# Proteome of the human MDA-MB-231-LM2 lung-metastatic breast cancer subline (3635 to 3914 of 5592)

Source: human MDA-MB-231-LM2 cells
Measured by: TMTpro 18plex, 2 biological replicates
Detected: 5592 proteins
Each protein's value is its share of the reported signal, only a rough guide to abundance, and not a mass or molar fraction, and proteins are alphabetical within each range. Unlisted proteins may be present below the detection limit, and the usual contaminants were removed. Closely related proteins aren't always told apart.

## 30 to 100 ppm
AAGAB (Alpha- and gamma-adaptin-binding protein p34)
ABLIM3 (Actin-binding LIM protein 3)
ACBD6 (Acyl-CoA-binding domain-containing protein 6)
ACY1 (Aminoacylase-1)
ACYP2 (Acylphosphatase-2)
ADAM10 (Disintegrin and metalloproteinase domain-containing protein 10)
ADD3 (Gamma-adducin)
AGRN (Agrin)
AKAP1 (A-kinase anchor protein 1, mitochondrial)
AKT3 (RAC-gamma serine/threonine-protein kinase)
ALG5 (Dolichyl-phosphate beta-glucosyltransferase)
ANK2 (Ankyrin-2)
ANKZF1 (tRNA endonuclease ANKZF1)
ANTXR2 (Anthrax toxin receptor 2)
AP5Z1 (AP-5 complex subunit zeta-1)
APPL1 (DCC-interacting protein 13-alpha)
ARB2A (Cotranscriptional regulator ARB2A)
ARHGEF16 (Rho guanine nucleotide exchange factor 16)
ARID2 (AT-rich interactive domain-containing protein 2)
ASCC1 (Activating signal cointegrator 1 complex subunit 1)
ASDURF (ASNSD1 upstream open reading frame protein)
ATG12 (Ubiquitin-like protein ATG12)
ATG4A (Cysteine protease ATG4A)
ATG4B (Cysteine protease ATG4B)
ATOX1 (Copper transport protein ATOX1)
ATP6V1B2 (V-type proton ATPase subunit B, brain isoform)
AVEN (Cell death regulator Aven)
BAP1 (Ubiquitin carboxyl-terminal hydrolase BAP1)
BCAS3 (BCAS3 microtubule associated cell migration factor)
BEND3 (BEN domain-containing protein 3)
BIRC5 (Baculoviral IAP repeat-containing protein 5)
BLOC1S1 (Biogenesis of lysosome-related organelles complex 1 subunit 1)
BNIP2 (BCL2/adenovirus E1B 19 kDa protein-interacting protein 2)
BUB1B (Mitotic checkpoint serine/threonine-protein kinase BUB1 beta)
CARHSP1 (Calcium-regulated heat-stable protein 1)
CCDC134 (Coiled-coil domain-containing protein 134)
CCDC51 (Mitochondrial potassium channel)
CCNB2 (G2/mitotic-specific cyclin-B2)
CD109 (CD109 antigen)
CDK4 (Cyclin-dependent kinase 4)
CEP131 (Centrosomal protein of 131 kDa)
CEP250 (Centrosome-associated protein CEP250)
CGN (Cingulin)
CHAF1A (Chromatin assembly factor 1 subunit A)
CHCHD6 (MICOS complex subunit MIC25)
CHMP1A (Charged multivesicular body protein 1a)
CHMP2A (Charged multivesicular body protein 2a)
CIC (Protein capicua homolog)
CLMN (Calmin)
COX5A (Cytochrome c oxidase subunit 5A, mitochondrial)
COX7A2 (Cytochrome c oxidase subunit 7A2, mitochondrial)
CRBN (Protein cereblon)
CREBBP (CREB-binding protein)
CROT (Peroxisomal carnitine O-octanoyltransferase)
CSNK1E (Casein kinase I isoform epsilon)
CSTF2T (Cleavage stimulation factor subunit 2 tau variant)
CYC1 (Cytochrome c1, heme protein, mitochondrial)
DBI (Acyl-CoA-binding protein)
DDAH2 (Putative hydrolase DDAH2)
DDB2 (DNA damage-binding protein 2)
DGLUCY (D-glutamate cyclase, mitochondrial)
DNA2 (DNA replication ATP-dependent helicase/nuclease DNA2)
DYNLL2 (Dynein light chain 2, cytoplasmic)
EIPR1 (EARP and GARP complex-interacting protein 1)
ENOSF1 (Mitochondrial enolase superfamily member 1)
ENPP1 (Ectonucleotide pyrophosphatase/phosphodiesterase family member 1)
ERGIC2 (Endoplasmic reticulum-Golgi intermediate compartment protein 2)
ETHE1 (Persulfide dioxygenase ETHE1, mitochondrial)
EWSR1 (RNA-binding protein EWS)
EXOC6 (Exocyst complex component 6)
FADS1 (Acyl-CoA (8-3)-desaturase)
FAM120C (Constitutive coactivator of PPAR-gamma-like protein 2)
FAM20C (Extracellular serine/threonine protein kinase FAM20C)
FAM241A (Uncharacterized protein FAM241A)
FAM89B (Leucine repeat adapter protein 25)
FANCA (Fanconi anemia group A protein)
FIS1 (Mitochondrial fission 1 protein)
FMNL2 (Formin-like protein 2)
FPGT (Fucose-1-phosphate guanylyltransferase)
GATC (Glutamyl-tRNA(Gln) amidotransferase subunit C, mitochondrial)
GBP2 (Guanylate-binding protein 2)
GGA2 (ADP-ribosylation factor-binding protein GGA2)
GK (Glycerol kinase)
GLIPR1 (Glioma pathogenesis-related protein 1)
GLTP (Glycolipid transfer protein)
GMEB1 (Glucocorticoid modulatory element-binding protein 1)
GNAI2 (Guanine nucleotide-binding protein G(i) subunit alpha-2)
GNB1 (Guanine nucleotide-binding protein G(I)/G(S)/G(T) subunit beta-1)
GNPAT (Dihydroxyacetone phosphate acyltransferase)
GOLPH3L (Golgi phosphoprotein 3-like)
GPR107 (Protein GPR107)
GPR89B (Golgi pH regulator B)
GRAMD4 (GRAM domain-containing protein 4)
GTF2E1 (General transcription factor IIE subunit 1)
GTF2H2 (General transcription factor IIH subunit 2)
GTPBP2 (GTP-binding protein 2)
H2AC20 (Histone H2A type 2-C)
H3-7 (Histone H3-7)
HERC1 (Probable E3 ubiquitin-protein ligase HERC1)
HGH1 (Protein HGH1 homolog)
HOMER3 (Homer protein homolog 3)
ICAM1 (Intercellular adhesion molecule 1)
INTS8 (Integrator complex subunit 8)
IWS1 (Protein IWS1 homolog)
JUND (Transcription factor JunD)
KCNAB2 (Voltage-gated potassium channel subunit beta-2)
KIAA0319L (Dyslexia-associated protein KIAA0319-like protein)
KIAA1671 (Uncharacterized protein KIAA1671)
KIFC1 (Kinesin-like protein KIFC1)
L3HYPDH (Trans-3-hydroxy-L-proline dehydratase)
LACTB (Serine beta-lactamase-like protein LACTB, mitochondrial)
LCMT2 (tRNA wybutosine-synthesizing protein 4)
LEO1 (RNA polymerase-associated protein LEO1)
LGMN (Legumain)
LRSAM1 (E3 ubiquitin-protein ligase LRSAM1)
LSM14B (Protein LSM14 homolog B)
LSM2 (U6 snRNA-associated Sm-like protein LSm2)
LYPLA1 (Acyl-protein thioesterase 1)
MACO1 (Macoilin)
MAD1L1 (Mitotic spindle assembly checkpoint protein MAD1)
MAFG (Transcription factor MafG)
MAN2C1 (Alpha-mannosidase 2C1)
MAP2K6 (Dual specificity mitogen-activated protein kinase kinase 6)
MAP7 (Ensconsin)
MARF1 (Meiosis regulator and mRNA stability factor 1)
MBLAC2 (Acyl-coenzyme A thioesterase MBLAC2)
MEAK7 (MTOR-associated protein MEAK7)
MED21 (Mediator of RNA polymerase II transcription subunit 21)
MED4 (Mediator of RNA polymerase II transcription subunit 4)
MED8 (Mediator of RNA polymerase II transcription subunit 8)
METAP1 (Methionine aminopeptidase 1)
MFSD5 (Molybdate-anion transporter)
MICALL2 (MICAL-like protein 2)
MIEF1 (Mitochondrial ribosome and complex I assembly factor AltMIEF1)
MIGA1 (Mitoguardin 1)
MORF4L2 (Mortality factor 4-like protein 2)
MRC2 (C-type mannose receptor 2)
MRI1 (Methylthioribose-1-phosphate isomerase)
MRPL50 (Large ribosomal subunit protein mL50)
MRPS11 (Small ribosomal subunit protein uS11m)
MRPS28 (Small ribosomal subunit protein bS1m)
MRTFB (Myocardin-related transcription factor B)
MTERF3 (Transcription termination factor 3, mitochondrial)
MTG1 (Mitochondrial ribosome-associated GTPase 1)
MTMR3 (Phosphatidylinositol-3,5-bisphosphate 3-phosphatase MTMR3)
MTRR (Methionine synthase reductase)
MYO5B (Unconventional myosin-Vb)
NDST1 (Bifunctional heparan sulfate N-deacetylase/N-sulfotransferase 1)
NDUFAF1 (Complex I intermediate-associated protein 30, mitochondrial)
NDUFB11 (NADH dehydrogenase [ubiquinone] 1 beta subcomplex subunit 11, mitochondrial)
NEDD1 (Protein NEDD1)
NEDD8 (Ubiquitin-like protein NEDD8)
NEU1 (Sialidase-1)
NHSL1 (NHS-like protein 1)
NPAT (Protein NPAT)
NR2F2 (COUP transcription factor 2)
NSMCE3 (Non-structural maintenance of chromosomes element 3 homolog)
NT5C (5'(3')-deoxyribonucleotidase, cytosolic type)
PBXIP1 (Pre-B-cell leukemia transcription factor-interacting protein 1)
PEX5 (Peroxisomal targeting signal 1 receptor)
PFDN4 (Prefoldin subunit 4)
PGM2L1 (Glucose 1,6-bisphosphate synthase)
PHF2 (Lysine-specific demethylase PHF2)
PI4K2B (Phosphatidylinositol 4-kinase type 2-beta)
PIK3CA (Phosphatidylinositol 4,5-bisphosphate 3-kinase catalytic subunit alpha isoform)
PIN4 (Peptidyl-prolyl cis-trans isomerase NIMA-interacting 4)
PIP4K2A (Phosphatidylinositol 5-phosphate 4-kinase type-2 alpha)
PMM2 (Phosphomannomutase 2)
POLE3 (DNA polymerase epsilon subunit 3)
POLR2C (DNA-directed RNA polymerase II subunit RPB3)
POLR2L (DNA-directed RNA polymerases I, II, and III subunit RPABC5)
POLR2M (DNA-directed RNA polymerase II subunit GRINL1A, isoforms 4/5)
POLR3C (DNA-directed RNA polymerase III subunit RPC3)
PPIE (Peptidyl-prolyl cis-trans isomerase E)
PPP1R3D (Protein phosphatase 1 regulatory subunit 3D)
PPP2R5A (Serine/threonine-protein phosphatase 2A 56 kDa regulatory subunit alpha isoform)
PPP2R5C (Serine/threonine-protein phosphatase 2A 56 kDa regulatory subunit gamma isoform)
PPP4C (Serine/threonine-protein phosphatase 4 catalytic subunit)
PPP4R3B (Serine/threonine-protein phosphatase 4 regulatory subunit 3B)
PREB (Guanine nucleotide-exchange factor SEC12)
PRPF18 (Pre-mRNA-splicing factor 18)
PTPMT1 (Phosphatidylglycerophosphatase and protein-tyrosine phosphatase 1)
PTPN13 (Tyrosine-protein phosphatase non-receptor type 13)
PTPN21 (Tyrosine-protein phosphatase non-receptor type 21)
PXMP2 (Peroxisomal membrane protein 2)
PYCR3 (Pyrroline-5-carboxylate reductase 3)
QNG1 (Queuosine 5'-phosphate N-glycosylase/hydrolase)
QPRT (Nicotinate-nucleotide pyrophosphorylase [carboxylating])
RAB38 (Ras-related protein Rab-38)
RAB5B (Ras-related protein Rab-5B)
RABEP1 (Rab GTPase-binding effector protein 1)
RABGAP1L (Rab GTPase-activating protein 1-like)
RABGEF1 (Rab5 GDP/GTP exchange factor)
RALBP1 (RalA-binding protein 1)
RBFOX2 (RNA binding protein fox-1 homolog 2)
RCOR3 (REST corepressor 3)
RFT1 (Man(5)GlcNAc(2)-PP-dolichol translocation protein RFT1)
RFX1 (MHC class II regulatory factor RFX1)
RGS3 (Regulator of G-protein signaling 3)
RHOC (Rho-related GTP-binding protein RhoC)
RLIM (E3 ubiquitin-protein ligase RLIM)
RMND1 (Required for meiotic nuclear division protein 1 homolog)
RNF113A (E3 ubiquitin-protein ligase RNF113A)
RNF114 (E3 ubiquitin-protein ligase RNF114)
RNF121 (E3 ubiquitin ligase RNF121)
RNF169 (E3 ubiquitin-protein ligase RNF169)
RNF31 (E3 ubiquitin-protein ligase RNF31)
RPRD2 (Regulation of nuclear pre-mRNA domain-containing protein 2)
RPS21 (Small ribosomal subunit protein eS21)
RPS6KA5 (Ribosomal protein S6 kinase alpha-5)
RPUSD4 (Pseudouridylate synthase RPUSD4, mitochondrial)
RREB1 (Ras-responsive element-binding protein 1)
RTL8C (Retrotransposon Gag-like protein 8C)
SCO2 (Protein SCO2 homolog, mitochondrial)
SCRN2 (Secernin-2)
SDHAF2 (Succinate dehydrogenase assembly factor 2, mitochondrial)
SEMA3C (Semaphorin-3C)
SGSM3 (Small G protein signaling modulator 3)
SH3BGRL3 (SH3 domain-binding glutamic acid-rich-like protein 3)
SLBP (Histone RNA hairpin-binding protein)
SLC12A7 (Solute carrier family 12 member 7)
SLC27A3 (Long-chain fatty acid transport protein 3)
SLC30A1 (Proton-coupled zinc antiporter SLC30A1)
SLC36A1 (Proton-coupled amino acid transporter 1)
SLC7A11 (Cystine/glutamate transporter)
SLC7A5 (Large neutral amino acids transporter small subunit 1)
SMG9 (Nonsense-mediated mRNA decay factor SMG9)
SMIM12 (Small integral membrane protein 12)
SNRPC (U1 small nuclear ribonucleoprotein C)
SNX19 (Sorting nexin-19)
SPRYD4 (SPRY domain-containing protein 4)
SPTY2D1 (Protein SPT2 homolog)
SRC (Proto-oncogene tyrosine-protein kinase Src)
SRSF10 (Serine/arginine-rich splicing factor 10)
SRSF2 (Serine/arginine-rich splicing factor 2)
STEAP3 (Metalloreductase STEAP3)
STK17B (Serine/threonine-protein kinase 17B)
SUMO1 (Small ubiquitin-related modifier 1)
SYNJ2BP (Synaptojanin-2-binding protein)
SYVN1 (E3 ubiquitin-protein ligase synoviolin)
TARBP1 (tRNA (guanosine(18)-2'-O)-methyltransferase TARBP1)
TBCEL (Tubulin-specific chaperone cofactor E-like protein)
TBCK (TBC domain-containing protein kinase-like protein)
TDRKH (Tudor and KH domain-containing protein)
TFAP2C (Transcription factor AP-2 gamma)
TIMM8A (Mitochondrial import inner membrane translocase subunit Tim8 A)
TMED9 (Transmembrane emp24 domain-containing protein 9)
TMEM131 (Transmembrane protein 131)
TMEM167B (Protein kish-B)
TOP3B (DNA topoisomerase 3-beta-1)
TOR1A (Torsin-1A)
TPBG (Trophoblast glycoprotein)
TRA2A (Transformer-2 protein homolog alpha)
TRAF6 (TNF receptor-associated factor 6)
TRMT112 (Multifunctional methyltransferase subunit TRM112-like protein)
TRMU (Mitochondrial tRNA-specific 2-thiouridylase 1)
TRPC4AP (Short transient receptor potential channel 4-associated protein)
TTC19 (Tetratricopeptide repeat protein 19, mitochondrial)
TXNL4A (Thioredoxin-like protein 4A)
UBE2Q2 (Ubiquitin-conjugating enzyme E2 Q2)
UCKL1 (Uridine-cytidine kinase-like 1)
UFM1 (Ubiquitin-fold modifier 1)
UGGT2 (UDP-glucose:glycoprotein glucosyltransferase 2)
UQCC2 (Ubiquinol-cytochrome c reductase complex assembly factor 2)
UTP3 (Something about silencing protein 10)
VKORC1L1 (Vitamin K epoxide reductase complex subunit 1-like protein 1)
VPS26B (Vacuolar protein sorting-associated protein 26B)
WARS2 (Tryptophan--tRNA ligase, mitochondrial)
WASHC3 (WASH complex subunit 3)
WASL (Actin nucleation-promoting factor WASL)
WDR77 (Methylosome protein WDR77)
WIPF2 (WAS/WASL-interacting protein family member 2)
XPR1 (Solute carrier family 53 member 1)
YJU2 (Splicing factor YJU2)
YKT6 (Synaptobrevin homolog YKT6)
ZC2HC1A (Zinc finger C2HC domain-containing protein 1A)
ZC3H4 (Zinc finger CCCH domain-containing protein 4)
ZFX (Zinc finger X-chromosomal protein)
ZNG1C (Zinc-regulated GTPase metalloprotein activator 1C)
ZWILCH (Protein zwilch homolog)